== Synaptic vesicle glycoprotein 2A (Sv2a), Rattus norvegicus [Q02563] ==

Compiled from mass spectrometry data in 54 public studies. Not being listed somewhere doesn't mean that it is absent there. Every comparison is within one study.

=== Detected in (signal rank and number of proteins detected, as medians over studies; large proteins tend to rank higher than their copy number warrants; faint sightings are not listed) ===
• cerebral cortex: rank 110 of 3900 (1 study)
• medial prefrontal cortex: rank 200 of 4500 (1 study)
• nucleus accumbens: rank 230 of 5900 (2 studies, 130 to 330)
• medial amygdala: rank 240 of 4500 (1 study)
• neocortex: rank 210 of 3300 (1 study)
• hippocampus: rank 250 of 4200 (10 studies, middle half 240 to 340)
• brain: rank 230 of 3200 (9 studies, middle half 210 to 310)
• cerebellum molecular layer: rank 320 of 5100 (1 study)
• frontal cortex: rank 370 of 5800 (2 studies, 290 to 460)
• retina: rank 150 of 690 (1 study)
• cerebellar white matter: rank 400 of 4900 (1 study)
• lateral septum: rank 400 of 3800 (1 study)
• neurointermediate lobe of pituitary: rank 770 of 7400 (2 studies, 750 to 790)
• spinal cord: rank 700 of 5500 (4 studies, 210 to 1100)
• cortical neurons: rank 870 of 3300 (2 studies, 770 to 970)
• spinal dorsal horn: rank 740 of 1700 (1 study)
• visual cortex: rank 1000 of 1900 (1 study)
• INS-1 cells: rank 1800 of 5000 (1 study)
• cultured neuronal cells: rank 2100 of 6300 (1 study)
• INS-1 832/13 cells: rank 1700 of 3200 (1 study)
• INS-1E cells: rank 3000 of 10000 (1 study)
• trigeminal ganglion: rank 2100 of 4800 (1 study)
• PC12 cells: rank 2100 of 3600 (1 study)
• primitive heart tube: rank 4600 of 7100 (1 study)
• heart primordium: rank 4700 of 7200 (1 study)

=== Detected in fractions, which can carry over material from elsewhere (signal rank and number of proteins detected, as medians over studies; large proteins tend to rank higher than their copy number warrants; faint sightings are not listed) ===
• brain, synaptic vesicles: rank 9 of 2300 (2 studies, 8 to 10)
• cultured neurons, membranes: rank 120 of 2300 (1 study)
• cortical neurons, cell surface: rank 79 of 830 (1 study)
• striatum, membranes: rank 170 of 2400 (1 study)
• frontal cortex, synaptosomes: rank 330 of 6700 (1 study)
• hippocampus, synaptosomes: rank 210 of 2100 (1 study)
• hippocampus, synaptoneurosomes: rank 350 of 3800 (1 study)
• prefrontal cortex, synaptosomes: rank 350 of 1800 (1 study)
• INS-1E cells, membranes: rank 1500 of 9300 (1 study)

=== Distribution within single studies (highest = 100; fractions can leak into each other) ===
• brain 100
• fractions of INS-1E cells: membranes 100, whole 38, nucleus 20, cytoplasm 8

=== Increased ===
• Fbxw7 siRNA knockdown vs non-targeting control siRNA [rat primary oligodendrocyte precursor cells differentiated into oligodendrocytes in culture for 72 h after siRNA electroporation]: 1.6× (n=5)

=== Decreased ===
• 1 day of differentiation vs undifferentiated myoblasts [membrane-enriched fraction of rat L6 myoblast cell line differentiated into myotubes]: 1.4× (n=3)
• 3 days of differentiation vs undifferentiated myoblasts [membrane-enriched fraction of rat L6 myoblast cell line differentiated into myotubes]: 2.7× (n=3)
• 7-day myotubes vs undifferentiated myoblasts [membrane-enriched fraction of rat L6 myoblast cell line differentiated into myotubes]: 3.6× (n=3)

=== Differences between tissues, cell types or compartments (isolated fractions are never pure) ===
• synaptic vesicle fraction vs synaptosome fraction [Rattus norvegicus brain]: 20× higher (n=3)
• brain vs liver [Rattus norvegicus]: quantified only in brain (n=3)
• cytoplasm vs total lysate [Rattus norvegicus INS-1E cells]: 6.3× lower (n=3)
• membrane fraction vs total lysate [Rattus norvegicus INS-1E cells]: 2.1× higher (n=3)
• nucleus vs total lysate [Rattus norvegicus INS-1E cells]: 2× lower (n=3)
• liver vs brain [Rattus norvegicus]: quantified only in brain (n=8, technical repeats)